TSA1B Peroxiredoxin TSA1-B in Candida albicans

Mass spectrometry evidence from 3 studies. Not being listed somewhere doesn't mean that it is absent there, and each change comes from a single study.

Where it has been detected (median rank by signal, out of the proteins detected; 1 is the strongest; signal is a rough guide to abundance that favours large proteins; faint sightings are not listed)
• cultured cells [rank 25 of 3400 (2 studies, 20 to 30)]

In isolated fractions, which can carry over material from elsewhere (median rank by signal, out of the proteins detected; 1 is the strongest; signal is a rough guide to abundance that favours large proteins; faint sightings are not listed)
• cultured cells, mitochondria [rank 340 of 2000 (1 study)]

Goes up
• Lee medium vs YNB minimal medium [Candida albicans SC5314 cells]: 1.7× (n=4)